== Metabolites in shoots of wild-type Arabidopsis thaliana Col-0 seedlings ==

Aerial parts of Arabidopsis thaliana Columbia (Col-0) seedlings were harvested 18 days after sowing on agar medium containing sucrose, six hours into the light period. Polar and nonpolar metabolites were extracted and trimethylsilylated, then profiled by gas chromatography with time-of-flight mass spectrometry. Peaks were identified by spectral and retention-index matching to libraries and authentic standards.

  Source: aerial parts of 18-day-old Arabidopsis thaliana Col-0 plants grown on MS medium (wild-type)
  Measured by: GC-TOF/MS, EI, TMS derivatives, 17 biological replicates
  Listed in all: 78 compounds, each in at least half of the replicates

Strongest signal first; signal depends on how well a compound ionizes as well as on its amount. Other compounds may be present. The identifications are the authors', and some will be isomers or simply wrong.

Glucose; Fructose; Pyroglutamic acid; Sucrose; Phosphate; Serine; myo-Inositol; Threonic acid; Aspartic acid; Glutamic acid; Succinic acid; Fumaric acid; Proline; Asparagine; Palmitic acid; Threonine; Malic acid; Putrescine; Glycine; Alanine; Indole-3-acetonitrile; Glycerol 3-phosphate; Sinapic acid; Lactic acid; Glyceric acid; Glutamine; Ornithine.
beta-Sitosterol; Cholesterol; Citric acid; Linolenic acid; GABA; Glucose 6-phosphate; Maleic acid; Valine; Threonic acid-1,4-lactone; Arginine; Linoleic acid; Inositol 1-phosphate; beta-Alanine; Galactinol; Isoleucine; Shikimic acid; Galactonic acid; Phenylalanine; Mannose 6-phosphate; Threose; Ethanolamine; Dihydrouracil; Urea; Tyramine; Lysine; Erythritol; Xylose.
Fructose 6-phosphate; Campesterol; Spermidine; 1,6-Anhydroglucose; Arabinose; Ribose; Galactitol; Raffinose; Stearic acid; Methionine; Tyrosine; Trehalose; Threitol; Dehydroascorbic acid; Homoserine; N-Acetylornithine; Nicotianamine; AMP; Pipecolic acid; Lignoceric acid: found in 15 of 17; Methionine sulfone; alpha-Tocopherol; Glycerol 2-phosphate; Homocysteine: found in 12 of 17.

Soluble sugars (glucose, fructose, sucrose) are among the largest signals, which fits seedlings grown on sucrose-supplemented medium. Pyroglutamic acid ranks high partly because glutamine and glutamate cyclise to it during derivatization, so its level does not simply reflect the amount in the plant.